**Hook1 (Protein Hook homolog 1), Mus musculus**

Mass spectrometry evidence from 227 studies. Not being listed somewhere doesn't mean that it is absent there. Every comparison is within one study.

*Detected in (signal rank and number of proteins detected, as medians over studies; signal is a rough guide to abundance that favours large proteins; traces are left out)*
• full-grown oocytes: rank 670 of 3200 (2 studies, 540 to 800)
• germinal vesicle oocytes: rank 760 of 3800 (2 studies, 600 to 910)
• 2-cell embryo: rank 570 of 1800 (2 studies, 550 to 590)
• late 2-cell embryo: rank 970 of 5200 (2 studies, 890 to 1100)
• 1-cell embryo: rank 620 of 2000 (2 studies, 520 to 720)
• late 1-cell embryo: rank 1000 of 5200 (2 studies, 970 to 1100)
• 8-cell embryo: rank 650 of 1900 (4 studies, 340 to 1300)
• mini-oocytes: rank 1200 of 6000 (1 study)
• 4-cell embryo: rank 660 of 1700 (4 studies, 350 to 1100)
• MII oocytes: rank 1200 of 5200 (3 studies, 640 to 1200)
• metaphase II oocytes: rank 680 of 1600 (1 study)
• testis: rank 1200 of 5200 (9 studies, middle half 1100 to 2000)
• colon epithelium (Mus musculus with Citrobacter rodentium): rank 1400 of 6300 (1 study)
• morula: rank 920 of 2400 (4 studies, 430 to 1500)
• colon epithelial cells: rank 1400 of 5800 (4 studies, 610 to 2800)
• pancreas: rank 1600 of 7000 (3 studies, 1200 to 1900)
• Paneth cells (Mus musculus with Salmonella enterica): rank 1300 of 4600 (1 study)
• Paneth cells: rank 1300 of 4600 (1 study)
• oocytes: rank 900 of 2000 (8 studies, middle half 630 to 1100)
• oocytes and preimplantation embryos: rank 1200 of 2600 (1 study)
• gastric epithelial cells: rank 1500 of 4400 (1 study)
• sublingual gland: rank 1500 of 3900 (1 study)
• retina: rank 1600 of 4500 (10 studies, middle half 1100 to 1800)
• intestinal crypts: rank 1500 of 3800 (2 studies)
• round spermatids: rank 1900 of 6100 (2 studies, 1700 to 2100)
• pancreatic islets: rank 2100 of 7200 (4 studies, 1600 to 2900)
• submandibular gland: rank 1500 of 3900 (1 study)
• spermatocytes: rank 2100 of 7000 (1 study)
• embryo: rank 2000 of 5400 (2 studies, 890 to 3200)
• CGR8 cells: rank 2200 of 6000 (1 study)
• heart left ventricle: rank 2000 of 5100 (2 studies, 1800 to 2300)
• spermatogonia: rank 2200 of 5900 (2 studies, 2200 to 2300)
• intestinal organoids: rank 2000 of 4600 (3 studies, 1200 to 2300)
• frontal cortex: rank 2200 of 5400 (2 studies, 1700 to 2600)
• cortical neurons: rank 2600 of 6900 (3 studies, 1400 to 4800)
• hepatocytes: rank 2700 of 7600 (3 studies, 2000 to 4100)
• B cells: rank 2700 of 7500 (1 study)
• neural retina: rank 2500 of 6200 (2 studies, 1500 to 3500)
• embryo head: rank 2700 of 7400 (1 study)
• MH22a cells: rank 2600 of 6300 (1 study)
• peritoneal mast cells: rank 2300 of 4700 (1 study)
• gastruloids: rank 2400 of 5000 (1 study)
• distal colon: rank 2600 of 6000 (1 study)
• lymph node T cells: rank 2800 of 7000 (1 study)
• neural stem cells: rank 2700 of 6000 (2 studies, 2000 to 3300)
• activated CD4+ T cells: rank 2300 of 4400 (1 study)
• ileum: rank 2700 of 6100 (1 study)
• striatum: rank 3000 of 7200 (4 studies, 2200 to 4500)
• proximal colon: rank 2700 of 5900 (1 study)
• thalamus: rank 3300 of 8800 (1 study)
• kidney: rank 2700 of 5900 (17 studies, middle half 2300 to 3300)
• hippocampus: rank 2800 of 6300 (6 studies, 1700 to 3900)
• peritoneal exudate cells: rank 2500 of 4700 (1 study)
• heart: rank 2400 of 4200 (5 studies, 2100 to 3700)
• embryonic stem cells: rank 2600 of 5000 (22 studies, middle half 2000 to 3000)
• hippocampal neurons: rank 3300 of 8000 (1 study)
• jejunum: rank 3100 of 6700 (2 studies, 2500 to 3600)
• pancreatic epithelial cells: rank 2800 of 5400 (1 study)
• intestine: rank 3300 of 7600 (3 studies, 2200 to 3300)
• kidney tubules: rank 3000 of 6100 (2 studies, 2900 to 3000)
• Ba/F3 cells: rank 2900 of 5700 (1 study)
• brain: rank 3100 of 6600 (13 studies, middle half 1400 to 3800)
• right ventricle: rank 2800 of 5100 (1 study)
• Th2 cells: rank 3300 of 7200 (2 studies, 1900 to 4700)
• large intestine: rank 3400 of 7300 (1 study)
• liver: rank 3100 of 6200 (28 studies, middle half 2300 to 4000)
• colon: rank 3600 of 8200 (4 studies, 1400 to 4400)
• cerebellum: rank 3300 of 6300 (2 studies)
• lung tumor: rank 2800 of 4400 (1 study)
• cecum: rank 2700 of 4200 (1 study)
• small intestine: rank 3200 of 6000 (2 studies, 2700 to 3800)
• left atrium: rank 3100 of 5500 (1 study)
• pancreatic cancer organoids: rank 3000 of 5100 (1 study)
• left ventricle: rank 2900 of 4800 (2 studies, 2700 to 3100)
• small intestine epithelium: rank 2800 of 4200 (2 studies, 2300 to 3300)
• LM3 cells: rank 3200 of 5800 (1 study)
• pluripotent stem cells: rank 3600 of 7000 (1 study)
• intestinal epithelial cells: rank 3700 of 7300 (1 study)
• sperm: rank 2900 of 4600 (2 studies, 2700 to 3100)
• kidney glomerulus: rank 4000 of 8800 (1 study)
• right atrium: rank 3200 of 5500 (1 study)
• prefrontal cortex: rank 3300 of 5600 (4 studies, 2900 to 3800)
• Th17 cells: rank 3500 of 6000 (1 study)
• stomach: rank 3900 of 7400 (2 studies, 3800 to 4100)
• primary neurons: rank 4400 of 9200 (1 study)
• CD8+ T cells: rank 4100 of 7700 (3 studies, 3600 to 5000)
• cortical neurons (Mus musculus with West Nile virus): rank 3300 of 4800 (1 study)
• MIN6 cells: rank 4300 of 8300 (1 study)
• dentate gyrus: rank 3300 of 4700 (1 study)
• midbrain: rank 3400 of 5100 (1 study)
• CD4+ T cells: rank 4100 of 7100 (3 studies, 3500 to 4900)
• paw skin: rank 4200 of 6900 (2 studies, 4000 to 4300)
• NSC-34 cells: rank 4000 of 6300 (1 study)
• blood progenitor cells: rank 4700 of 8300 (1 study)
• hypothalamus: rank 4100 of 6300 (1 study)
• activated B cells: rank 4600 of 7800 (2 studies, 4300 to 4900)
• cerebral cortex: rank 4400 of 6900 (4 studies, 3200 to 4600)
• pancreatic cancer cells: rank 4700 of 7100 (1 study)
• brown adipose tissue: rank 5100 of 7900 (1 study)
• lung: rank 5200 of 8200 (2 studies, 4300 to 6100)
• brain endothelial cells: rank 5000 of 7200 (1 study)
• B16-F10 cells: rank 5200 of 7400 (1 study)
• posterior presomitic mesoderm: rank 5400 of 7800 (1 study)

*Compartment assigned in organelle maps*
• cytoplasm: liver

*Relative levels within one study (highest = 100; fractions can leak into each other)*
• late 2-cell embryo 100, 4-cell embryo 97, late 1-cell embryo 97, MII oocytes 92, down to blastocyst 22
• kidney 100, liver 69, brain 53

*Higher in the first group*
• LPS + IL-4 stimulation vs naive [primary B cells from mouse lymph nodes, activated in culture]: 5.3-fold (n=3)
• activated vs naive [primary B cells from mouse lymph nodes]: 20-fold (n=3)
• LPS and IL-4 (24 h) vs naive [CD19+ B cells sorted from lymph nodes of adult C57BL/6 mice]: 1.8-fold (n=3)
• TLR9 ligand added vs none, in wild-type B cells stimulated with anti-IgM and anti-CD40 [splenic CD23+ B cells from mice, purified and stimulated in vitro]: 1.3-fold (n=4)
• TLR9 ligand added vs none, in Rock1 knockout B cells stimulated with anti-IgM and anti-CD40 [splenic CD23+ B cells from mice, purified and stimulated in vitro]: 1.3-fold (n=4)
• anti-CD40 (40 h) vs naive [B cells purified from lymph nodes of adult C57BL/6 mice]: 2.5-fold (n=3)
• anti-CD40 + IL-4 (40 h) vs naive [B cells purified from lymph nodes of adult C57BL/6 mice]: 8.8-fold (n=3)
• anti-IgM (40 h) vs naive [B cells purified from lymph nodes of adult C57BL/6 mice]: 8.8-fold (n=3)
• anti-IgM + anti-CD40 (40 h) vs naive [B cells purified from lymph nodes of adult C57BL/6 mice]: 9.5-fold (n=3); this study has 2 more such comparisons
• Beng50 vs untreated, wild-type cells [cultured mouse cells with wild-type ZNG1]: 2-fold (n=4)
• 24 h of epiblast-like cell induction vs untreated [mouse embryonic stem cells (E14TG2a) differentiated towards epiblast-like cells]: 1.6-fold (n=4)
• 48 h of epiblast-like cell induction vs untreated [mouse embryonic stem cells (E14TG2a) differentiated towards epiblast-like cells]: 1.8-fold (n=4)
• 72 h of epiblast-like cell induction vs untreated [mouse embryonic stem cells (E14TG2a) differentiated towards epiblast-like cells]: 2.2-fold (n=4)
• serum/LIF steady state vs 2iL ground state [mouse E14Tg2a embryonic stem cells]: 1.6-fold (n=3)
• epiblast-like stem cells (72 h) vs 2iL ground state [mouse E14Tg2a embryonic stem cells]: 2-fold (n=3)
• 2iL to serum/LIF for 1 day vs 2iL [mouse E14Tg2a embryonic stem cells]: 1.6-fold (n=3)
• 2iL to serum/LIF for 3 days vs 2iL [mouse E14Tg2a embryonic stem cells]: 2.1-fold (n=3)
• 2iL to serum/LIF for 7 days vs 2iL [mouse E14Tg2a embryonic stem cells]: 2.2-fold (n=3)
• 4 weeks vs 1 week of age [kidney of C57BL/6J mice]: 1.6-fold (n=10)
• postnatal day 5 vs day 2 [oocytes isolated from mouse ovaries]: 1.6-fold (n=6)

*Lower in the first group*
• Eif4a1 knockout vs wild type [splenic B cells from Cd23-cre mice activated for 24 h on CD40L-expressing feeder cells with IL-4]: 1.8-fold (n=3)
• 4 weeks vs 1 week of age [brain of C57BL/6J mice]: 1.5-fold (n=9)
• wild-type C. rodentium-attached cells (6 dpi) vs uninfected [EpCAM+ colonic epithelial cells sorted from distal colon of C57BL/6 mice]: 1.7-fold (n=3)
• CRM12 C. rodentium-attached cells (6 dpi) vs uninfected [EpCAM+ colonic epithelial cells sorted from distal colon of C57BL/6 mice]: 1.6-fold (n=3)
• 2i + LIF medium vs serum + LIF medium [46C mouse embryonic stem cells]: 1.7-fold (n=2)
• 120 h vs 0 h [mouse embryonic stem cell-derived gastruloids]: 1.7-fold (n=3)
• 96 h vs 0 h [mouse embryonic stem cell-derived gastruloids]: 1.8-fold (n=3)
• heterozygous Chchd10 mutant knock-in vs wild type [heart tissue of mice]: 2.7-fold (n=4)
• AAV wild-type Rbm20 vs PBS, in wild-type mice [hearts of mice]: 1.4-fold (n=4)
• Rbm20-R636Q homozygous (DCM) vs wild type, both given PBS [hearts of mice]: 1.5-fold (n=4)
• Rbm20 R636Q knock-in vs wild type [NP-40 soluble fraction of left ventricles of 14-17 week old mice]: 1.3-fold (n=6)
• 4F mini-oocytes (day 21) vs in vivo fully grown oocytes [oocyte-like cells (mini-oocytes) induced in culture from mouse embryonic stem cells vs fully grown oocytes collected from ovaries of mice]: 1.8-fold (n=3)
• 8F mini-oocytes (day 21) vs in vivo fully grown oocytes [oocyte-like cells (mini-oocytes) induced in culture from mouse embryonic stem cells vs fully grown oocytes collected from ovaries of mice]: 1.8-fold (n=3)
• cerulein-induced acute pancreatitis vs sham [pancreas of mice]: 2-fold (n=6)
• Pkp2 conditional knockout vs control [right ventricle of mice]: 1.4-fold (n=5)
• Mov10l1 conditional knockout vs littermate control [testes of adult mice]: 6.3-fold (n=5)
• NHWD870 (4 mg/kg, 3 weeks) vs untreated [testis of six-week-old male C57 mice]: 1.5-fold (n=3)

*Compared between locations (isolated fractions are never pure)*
• cerebellum vs frontal cortex [Mus musculus]: 1.5-fold lower (n=8)
• kidney vs brain [Mus musculus]: 1.9-fold higher (n=2)
• kidney vs liver, ZT10 [Mus musculus nuclear extract]: 1.8-fold higher (n=3)
• lung vs liver, ZT7 [Mus musculus nuclear extract]: 2.9-fold lower (n=3)
• nucleus vs cytosol [mouse neural stem cells]: 2-fold lower (n=4)
• outer nuclear layer vs photoreceptor segments, in control mice [Mus musculus]: 2.8-fold lower (n=6)

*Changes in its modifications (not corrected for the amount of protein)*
• S167 phosphorylation (Q8BIL5): 4OHT induction of cRAF-ErT2 (2 h) vs non-induced, both with DMSO [Erk1-knockout, Erk2-null mouse embryonic stem cells expressing analogue-sensitive Erk2 Q103A and inducible cRAF-ErT2]: 4-fold higher (n=3)
• S167 phosphorylation (Q8BIL5): 1-NM-PP1 vs DMSO pretreatment, both with 4OHT induction [Erk1-knockout, Erk2-null mouse embryonic stem cells expressing analogue-sensitive Erk2 Q103A and inducible cRAF-ErT2]: 3-fold lower (n=3)
• S235 phosphorylation (Q8BIL5): high KCl (56 mM, 5 min) vs low KCl (5.6 mM, 5 min) [cultured hippocampal neurons from mouse embryos (DIV21)]: 1.4-fold higher (n=4)
• S690 phosphorylation (Q8BIL5): EPO vs untreated, wild-type JAK2 [mouse Ba/F3 pro-B cells expressing JAK2]: 1.8-fold lower (n=4)
• S727 phosphorylation (Q8BIL5): 4OHT induction of cRAF-ErT2 (2 h) vs non-induced, both with DMSO [Erk1-knockout, Erk2-null mouse embryonic stem cells expressing analogue-sensitive Erk2 Q103A and inducible cRAF-ErT2]: 1.5-fold lower (n=3)